== PF3D7_0313100 (Ubiquitin-protein ligase, putative), Plasmodium falciparum ==

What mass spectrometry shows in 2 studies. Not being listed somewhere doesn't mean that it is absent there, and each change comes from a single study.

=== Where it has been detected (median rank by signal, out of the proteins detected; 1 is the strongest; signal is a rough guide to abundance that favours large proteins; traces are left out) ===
cultured cells; rank 2100 of 3800 (2 studies, 1900 to 2200)
gametocytes; rank 2600 of 4300 (1 study)

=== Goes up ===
Plasmodium falciparum gametocytes in cultured human red blood cells; GD1 knockout vs wild type, day 3: 1.6× (n=5)
Plasmodium falciparum gametocytes in cultured human red blood cells; GD1 knockout vs wild type, day 5: 2× (n=5)